ICMEL1 Probable isoprenylcysteine alpha-carbonyl methylesterase ICMEL1, Arabidopsis thaliana [Q8VYP9]

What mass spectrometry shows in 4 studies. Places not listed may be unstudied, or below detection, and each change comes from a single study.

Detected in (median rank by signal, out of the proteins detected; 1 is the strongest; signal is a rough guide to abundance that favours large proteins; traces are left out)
* seedling	#3900 of 5800 (1 study)
* root	#4700 of 7300 (2 studies, 4000 to 5400)

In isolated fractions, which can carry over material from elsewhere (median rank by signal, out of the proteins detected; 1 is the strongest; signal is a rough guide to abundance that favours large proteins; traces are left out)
* cultured cells, clathrin-coated vesicles	#790 of 3400 (1 study)